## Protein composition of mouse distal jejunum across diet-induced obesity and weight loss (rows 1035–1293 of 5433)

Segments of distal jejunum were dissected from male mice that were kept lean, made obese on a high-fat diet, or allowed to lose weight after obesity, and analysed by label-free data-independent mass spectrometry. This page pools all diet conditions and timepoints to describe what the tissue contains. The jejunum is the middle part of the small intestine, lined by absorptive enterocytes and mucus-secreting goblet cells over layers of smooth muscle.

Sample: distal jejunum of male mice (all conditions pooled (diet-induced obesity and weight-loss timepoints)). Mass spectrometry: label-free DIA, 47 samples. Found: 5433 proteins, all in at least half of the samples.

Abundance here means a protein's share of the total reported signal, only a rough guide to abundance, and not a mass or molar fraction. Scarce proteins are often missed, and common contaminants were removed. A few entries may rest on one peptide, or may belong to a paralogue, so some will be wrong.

Adhesion G-protein coupled receptor G7 (Adgrg7): 100 ppm; Platelet-activating factor acetylhydrolase IB subunit alpha1 (Pafah1b3): 100 ppm; Lymphatic vessel endothelial hyaluronic acid receptor 1 (Lyve1): 100 ppm; Alpha-centractin (Actr1a): 100 ppm, seen in 46 of 47; Sulfhydryl oxidase 1 (Qsox1): 100 ppm; Hexokinase-2 (Hk2): 100 ppm; Casein kinase II subunit alpha (Csnk2a1): 100 ppm; Long-chain fatty acid transport protein 4 (Slc27a4): 100 ppm; Leucine-rich repeat-containing protein 19 (Lrrc19): 100 ppm; Periostin (Postn): 100 ppm; Trimethyllysine dioxygenase, mitochondrial (Tmlhe): 100 ppm; Gasdermin-D (Gsdmd): 100 ppm; N-acetyltaurine hydrolase (Pter): 100 ppm; Extended synaptotagmin-1 (Esyt1): 100 ppm; Palladin (Palld): 100 ppm; T-complex protein 1 subunit alpha (Tcp1): 100 ppm; Protein arginine N-methyltransferase 1 (Prmt1): 100 ppm; Ras-related protein Rab-2A (Rab2a): 100 ppm; Dipeptidyl peptidase 2 (Dpp7): 100 ppm; Neurolysin, mitochondrial (Nln): 100 ppm; 2',3'-cyclic-nucleotide 3'-phosphodiesterase (Cnp): 100 ppm; Ribosyldihydronicotinamide dehydrogenase [quinone] (Nqo2): 100 ppm; Immediate early response 3-interacting protein 1 (Ier3ip1): 100 ppm, seen in 45 of 47; Ig kappa chain V-V region HP 123E6 (P01646): 100 ppm.
5'-3' exonuclease PLD4 (Pld4): 100 ppm; Beta-1,4 N-acetylgalactosaminyltransferase 2 (B4galnt2): 99 ppm; Phospholipid-transporting ATPase IC (Atp8b1): 99 ppm; Tropomyosin alpha-4 chain (Tpm4): 99 ppm, seen in 46 of 47; 3-beta-hydroxysteroid-Delta(8),Delta(7)-isomerase (Ebp): 99 ppm, seen in 46 of 47; Cytochrome P450 2B10 (Cyp2b10): 99 ppm; Nucleoside diphosphate kinase 3 (Nme3): 99 ppm; Serine hydroxymethyltransferase, mitochondrial (Shmt2): 99 ppm; ADP-ribosylation factor-like protein 8B (Arl8b): 99 ppm; Large ribosomal subunit protein eL36 (Rpl36): 98 ppm, seen in 44 of 47; Peroxisomal 2,4-dienoyl-CoA reductase [(3E)-enoyl-CoA-producing] (Decr2): 98 ppm; Prostaglandin reductase-3 (Ptgr3): 98 ppm; Alcohol dehydrogenase 1 (Adh1): 98 ppm; Gamma-enolase (Eno2): 98 ppm; Ras-related C3 botulinum toxin substrate 1 (Rac1): 98 ppm; GRIP1-associated protein 1 (Gripap1): 98 ppm; Cytochrome c oxidase subunit 6B1 (Cox6b1): 98 ppm, seen in 44 of 47; Acid sphingomyelinase-like phosphodiesterase 3b (Smpdl3b): 98 ppm; Ceruloplasmin (Cp): 97 ppm; Microtubule-actin cross-linking factor 1, isoforms 1/2/3/4 (Macf1): 97 ppm, seen in 46 of 47; Guanine nucleotide-binding protein G(i) subunit alpha-2 (Gnai2): 97 ppm; Eukaryotic initiation factor 4A-III (Eif4a3): 97 ppm; Gephyrin (Gphn): 97 ppm; Oncomodulin (Ocm): 97 ppm.
Ganglioside GM2 activator (Gm2a): 97 ppm; MAP/microtubule affinity-regulating kinase 3 (Mark3): 97 ppm; Dystroglycan 1 (Dag1): 97 ppm; Phospholipid scramblase 1 (Plscr1): 96 ppm; Lysozyme C-2 (Lyz2): 96 ppm; D-beta-hydroxybutyrate dehydrogenase, mitochondrial (Bdh1): 96 ppm; Ig heavy chain V regions TEPC 15/S107/HPCM1/HPCM2/HPCM3 (P01787): 96 ppm; Ras-related protein Ral-A (Rala): 96 ppm; Translin-associated protein X (Tsnax): 96 ppm; Collagen alpha-1(XIII) chain (Col13a1): 96 ppm, seen in 31 of 47; Sodium-dependent neutral amino acid transporter B(0)AT1 (Slc6a19): 96 ppm, seen in 45 of 47; NADP-dependent malic enzyme (Me1): 95 ppm; Macrophage-expressed gene 1 protein (Mpeg1): 95 ppm; Neural cell adhesion molecule L1 (L1cam): 95 ppm; Mitochondrial proton/calcium exchanger protein (Letm1): 95 ppm; Translocating chain-associated membrane protein 1 (Tram1): 95 ppm, seen in 45 of 47; RNA-binding protein EWS (Ewsr1): 95 ppm, seen in 43 of 47; Sortilin (Sort1): 95 ppm; Lysine--tRNA ligase (Kars1): 95 ppm; Serine/threonine-protein kinase SMG1 (Smg1): 95 ppm; Omega-amidase NIT2 (Nit2): 95 ppm; Transmembrane emp24 domain-containing protein 9 (Tmed9): 94 ppm; Membrane-associated progesterone receptor component 1 (Pgrmc1): 94 ppm; Small integral membrane protein 24 (Smim24): 94 ppm.
Proton-coupled amino acid transporter 2 (Slc36a2): 94 ppm; ATP synthase F(0) complex subunit e, mitochondrial (Atp5me): 94 ppm; ATP-dependent translocase ABCB1 (Abcb1a): 94 ppm; N-acetylglucosamine-6-phosphate deacetylase (Amdhd2): 94 ppm; Tyrosine-protein kinase CSK (Csk): 94 ppm; Calcineurin B homologous protein 2 (Chp2): 94 ppm; 1-phosphatidylinositol 4,5-bisphosphate phosphodiesterase delta-1 (Plcd1): 94 ppm; von Willebrand factor (Vwf): 93 ppm; Alpha-soluble NSF attachment protein (Napa): 93 ppm; Delta(3,5)-Delta(2,4)-dienoyl-CoA isomerase, mitochondrial (Ech1): 93 ppm; Serine hydrolase BPHL (Bphl): 93 ppm; Nuclear pore membrane glycoprotein 210 (Nup210): 93 ppm; Synaptojanin-2-binding protein (Synj2bp): 93 ppm; Cyclin-L1 (Ccnl1): 93 ppm; Lysine-specific demethylase 3B (Kdm3b): 93 ppm, seen in 46 of 47; ATP synthase F(0) complex subunit k, mitochondrial (Atp5mk): 92 ppm, seen in 46 of 47; Mannose-P-dolichol utilization defect 1 protein (Mpdu1): 92 ppm, seen in 46 of 47; Nucleolar RNA helicase 2 (Ddx21): 92 ppm; Biliverdin reductase A (Blvra): 92 ppm; NADH dehydrogenase [ubiquinone] 1 alpha subcomplex subunit 2 (Ndufa2): 92 ppm, seen in 46 of 47; Alpha-defensin 20 (Defa20): 92 ppm; WASH complex subunit 4 (Washc4): 92 ppm, seen in 41 of 47; Plasma membrane calcium-transporting ATPase 4 (Atp2b4): 92 ppm; Nuclear mitotic apparatus protein 1 (Numa1): 91 ppm, seen in 44 of 47.
4-aminobutyrate aminotransferase, mitochondrial (Abat): 91 ppm; Transmembrane 9 superfamily member 2 (Tm9sf2): 91 ppm; Probable ATP-dependent RNA helicase DDX5 (Ddx5): 91 ppm, seen in 45 of 47; Lysine-specific histone demethylase 1A (Kdm1a): 91 ppm; PDZ and LIM domain protein 5 (Pdlim5): 91 ppm; Pyrethroid hydrolase Ces2a (Ces2a): 91 ppm; Coactosin-like protein (Cotl1): 91 ppm; Ig kappa chain V-VI region NQ2-17.4.1 (P04940): 91 ppm; ATP-dependent 6-phosphofructokinase, platelet type (Pfkp): 90 ppm; Transmembrane protein 33 (Tmem33): 90 ppm; Actin-related protein 2 (Actr2): 90 ppm; Sarcoplasmic/endoplasmic reticulum calcium ATPase 2 (Atp2a2): 90 ppm; Complement component receptor 1-like protein (Cr1l): 90 ppm; AP-1 complex subunit mu-1 (Ap1m1): 90 ppm; Dolichyl-diphosphooligosaccharide--protein glycosyltransferase subunit 1 (Rpn1): 90 ppm; WW domain-binding protein 2 (Wbp2): 90 ppm; Carbonic anhydrase 9 (Ca9): 90 ppm; Beta-enolase (Eno3): 90 ppm; Peroxiredoxin-like 2A (Prxl2a): 89 ppm; 26S proteasome regulatory subunit 6B (Psmc4): 89 ppm; Steryl-sulfatase (Sts): 89 ppm; Glycylpeptide N-tetradecanoyltransferase 1 (Nmt1): 89 ppm; Tuftelin-interacting protein 11 (Tfip11): 89 ppm, seen in 44 of 47; Actin-like protein 6A (Actl6a): 89 ppm, seen in 44 of 47.
Ig gamma-1 chain C region secreted form (Ighg1): 89 ppm; Phosphoglycerate mutase 1 (Pgam1): 89 ppm; Rho GDP-dissociation inhibitor 2 (Arhgdib): 88 ppm; Proteasome activator complex subunit 2 (Psme2): 88 ppm; Pterin-4-alpha-carbinolamine dehydratase 2 (Pcbd2): 88 ppm; Solute carrier family 15 member 1 (Slc15a1): 88 ppm; CD82 antigen (Cd82): 88 ppm; PCNA-interacting partner (Parpbp): 88 ppm, seen in 44 of 47; Dihydropyrimidinase-related protein 2 (Dpysl2): 88 ppm; Growth factor receptor-bound protein 2 (Grb2): 88 ppm; Dynein light chain 2, cytoplasmic (Dynll2): 88 ppm; 11-beta-hydroxysteroid dehydrogenase 1 (Hsd11b1): 88 ppm; RNA-binding protein 8A (Rbm8a): 87 ppm; Actin-related protein 2/3 complex subunit 5 (Arpc5): 87 ppm; Coatomer subunit zeta-1 (Copz1): 87 ppm; Cysteine-rich and transmembrane domain-containing protein 1 (Cystm1): 87 ppm; Tyrosine--tRNA ligase, cytoplasmic (Yars1): 87 ppm; TAR DNA-binding protein 43 (Tardbp): 87 ppm; Gamma-glutamylcyclotransferase (Ggct): 87 ppm; EH domain-containing protein 2 (Ehd2): 87 ppm; UV excision repair protein RAD23 homolog A (Rad23a): 87 ppm; Ectonucleoside triphosphate diphosphohydrolase 2 (Entpd2): 86 ppm; Retinol-binding protein 4 (Rbp4): 86 ppm; Mitochondrial peptide methionine sulfoxide reductase (Msra): 86 ppm.
Kunitz-type protease inhibitor 1 (Spint1): 86 ppm; Zinc finger ZZ-type and EF-hand domain-containing protein 1 (Zzef1): 86 ppm; PRKCA-binding protein (Pick1): 86 ppm, seen in 37 of 47; Neural cell adhesion molecule 1 (Ncam1): 86 ppm; Laminin subunit alpha-2 (Lama2): 86 ppm; Sodium/potassium-transporting ATPase subunit beta-3 (Atp1b3): 86 ppm; Ig kappa chain V-II region 17S29.1 (P03976): 86 ppm, seen in 46 of 47; Protein transport protein Sec61 subunit alpha isoform 1 (Sec61a1): 86 ppm; Dihydropyrimidine dehydrogenase [NADP(+)] (Dpyd): 86 ppm; Tubulin alpha-4A chain (Tuba4a): 85 ppm; Large ribosomal subunit protein uL22 (Rpl17): 85 ppm; Adapter molecule crk (Crk): 85 ppm, seen in 46 of 47; Lysocardiolipin acyltransferase 1 (Lclat1): 85 ppm; Lysosomal acid phosphatase (Acp2): 85 ppm; Carbonic anhydrase 13 (Ca13): 85 ppm; N-acetylated-alpha-linked acidic dipeptidase 2 (Naalad2): 85 ppm; Serum paraoxonase/arylesterase 2 (Pon2): 85 ppm; AP-1 complex subunit sigma-1A (Ap1s1): 85 ppm; Heterogeneous nuclear ribonucleoprotein U (Hnrnpu): 85 ppm, seen in 45 of 47; EH domain-containing protein 1 (Ehd1): 85 ppm; Serine/threonine-protein phosphatase 4 catalytic subunit (Ppp4c): 85 ppm; Sulfotransferase 1B1 (Sult1b1): 85 ppm; Eukaryotic translation initiation factor 3 subunit B (Eif3b): 84 ppm; Endoglin (Eng): 84 ppm.
Coronin-2A (Coro2a): 84 ppm; Eukaryotic translation initiation factor 3 subunit E (Eif3e): 83 ppm; S-phase kinase-associated protein 1 (Skp1): 83 ppm; Mitochondrial-processing peptidase subunit beta (Pmpcb): 83 ppm; General transcription factor 3C polypeptide 4 (Gtf3c4): 83 ppm; Thioredoxin reductase-like selenoprotein T (Selenot): 83 ppm; Guanine nucleotide-binding protein G(I)/G(S)/G(T) subunit beta-1 (Gnb1): 83 ppm; NADH dehydrogenase [ubiquinone] 1 beta subcomplex subunit 10 (Ndufb10): 83 ppm, seen in 44 of 47; [F-actin]-monooxygenase MICAL1 (Mical1): 82 ppm; 26S proteasome regulatory subunit 8 (Psmc5): 82 ppm; Cytochrome c oxidase subunit NDUFA4 (Ndufa4): 82 ppm; Protein FAM3C (Fam3c): 82 ppm; Vesicular integral-membrane protein VIP36 (Lman2): 82 ppm; Ig kappa chain V-V region L6 (P01638): 82 ppm; Eukaryotic translation initiation factor 4H (Eif4h): 82 ppm, seen in 46 of 47; Heterogeneous nuclear ribonucleoprotein U-like protein 1 (Hnrnpul1): 82 ppm; Mitogen-activated protein kinase 1 (Mapk1): 82 ppm; Ras-related C3 botulinum toxin substrate 2 (Rac2): 81 ppm, seen in 46 of 47; Zinc transporter 7 (Slc30a7): 81 ppm; Adiponectin (Adipoq): 81 ppm; Serine/threonine-protein phosphatase CPPED1 (Cpped1): 81 ppm; BAG family molecular chaperone regulator 3 (Bag3): 81 ppm; Band 4.1-like protein 3 (Epb41l3): 81 ppm; Beta-mannosidase (Manba): 81 ppm.
Chloride intracellular channel protein 5 (Clic5): 81 ppm; Aromatic-L-amino-acid decarboxylase (Ddc): 81 ppm; Immunoglobulin kappa chain variable 12-41 (Igkv12-41): 81 ppm; Persulfide dioxygenase ETHE1, mitochondrial (Ethe1): 81 ppm; ATP synthase peripheral stalk subunit OSCP, mitochondrial (Atp5po): 80 ppm, seen in 46 of 47; Sphingomyelin phosphodiesterase 2 (Smpd2): 80 ppm; CDGSH iron-sulfur domain-containing protein 2 (Cisd2): 80 ppm; Ras-related protein Rab-6A (Rab6a): 80 ppm; 26S proteasome non-ATPase regulatory subunit 9 (Psmd9): 80 ppm, seen in 44 of 47; Retinaldehyde dehydrogenase 3 (Aldh1a3): 80 ppm; 6-pyruvoyl tetrahydrobiopterin synthase (Pts): 80 ppm; Endothelial protein C receptor (Procr): 80 ppm; Aspartate--tRNA ligase, cytoplasmic (Dars1): 80 ppm; Thioredoxin reductase 2, mitochondrial (Txnrd2): 79 ppm; Lamin-B2 (Lmnb2): 79 ppm; Integrin beta-2 (Itgb2): 79 ppm; Heterogeneous nuclear ribonucleoprotein L (Hnrnpl): 79 ppm, seen in 39 of 47; Carboxypeptidase Q (Cpq): 79 ppm; Pyridoxine-5'-phosphate oxidase (Pnpo): 79 ppm, seen in 46 of 47; MOB-like protein phocein (Mob4): 79 ppm; Carotenoid-cleaving dioxygenase, mitochondrial (Bco2): 79 ppm; Cytoskeleton-associated protein 4 (Ckap4): 79 ppm; Microfibrillar-associated protein 5 (Mfap5): 79 ppm; Formin-binding protein 1 (Fnbp1): 78 ppm, seen in 42 of 47.
Mitochondrial fission 1 protein (Fis1): 78 ppm; ADP-ribosylation factor-like protein 6-interacting protein 1 (Arl6ip1): 78 ppm, seen in 44 of 47; Fibulin-1 (Fbln1): 78 ppm; Propionyl-CoA carboxylase alpha chain, mitochondrial (Pcca): 78 ppm, seen in 45 of 47; Ras-related protein Rab-8A (Rab8a): 78 ppm; U6 snRNA-associated Sm-like protein LSm2 (Lsm2): 78 ppm; Glycogen phosphorylase, brain form (Pygb): 78 ppm; Heterogeneous nuclear ribonucleoprotein A1 (Hnrnpa1): 78 ppm; Ubiquitin carboxyl-terminal hydrolase 14 (Usp14): 78 ppm; Pyridoxal-dependent decarboxylase domain-containing protein 1 (Pdxdc1): 77 ppm, seen in 45 of 47; Protein RER1 (Rer1): 77 ppm; Arylacetamide deacetylase (Aadac): 77 ppm; Lysosomal Pro-X carboxypeptidase (Prcp): 77 ppm; Catechol O-methyltransferase (Comt): 77 ppm; Charged multivesicular body protein 3 (Chmp3): 77 ppm, seen in 46 of 47; Myoferlin (Myof): 77 ppm; Aldehyde dehydrogenase family 3 member B1 (Aldh3b1): 77 ppm; Tyrosine-protein phosphatase non-receptor type 6 (Ptpn6): 76 ppm; Epididymis-specific alpha-mannosidase (Man2b2): 76 ppm; LRP chaperone MESD (Mesd): 76 ppm; WD repeat-containing protein 46 (Wdr46): 76 ppm, seen in 38 of 47; Rho GTPase-activating protein 1 (Arhgap1): 76 ppm; Inositol monophosphatase 2 (Impa2): 76 ppm; Reactive oxygen species modulator 1 (Romo1): 76 ppm, seen in 44 of 47.
Heat shock 70 kDa protein 4 (Hspa4): 76 ppm; Dehydrogenase/reductase SDR family member 4 (Dhrs4): 76 ppm; ATP synthase F(0) complex subunit f, mitochondrial (Atp5mf): 76 ppm, seen in 40 of 47; Large ribosomal subunit protein bL21m (Mrpl21): 75 ppm; WD40 repeat-containing protein SMU1 (Smu1): 75 ppm; Core histone macro-H2A.2 (Macroh2a2): 75 ppm, seen in 41 of 47; ADP-ribosylation factor 4 (Arf4): 75 ppm; Methionine adenosyltransferase 2 subunit beta (Mat2b): 75 ppm; Coatomer subunit gamma-1 (Copg1): 75 ppm; Apolipoprotein E (Apoe): 75 ppm; Carboxypeptidase D (Cpd): 75 ppm; Large ribosomal subunit protein eL43 (Rpl37a): 75 ppm, seen in 46 of 47; Transmembrane 9 superfamily member 4 (Tm9sf4): 75 ppm; 26S proteasome regulatory subunit 7 (Psmc2): 75 ppm; 26S proteasome non-ATPase regulatory subunit 3 (Psmd3): 75 ppm; Actin-related protein 2/3 complex subunit 3 (Arpc3): 75 ppm; ADP-ribosylation factor 6 (Arf6): 74 ppm; RNA-binding protein Raly (Raly): 74 ppm, seen in 44 of 47; Plasma membrane calcium-transporting ATPase 2 (Atp2b2): 74 ppm.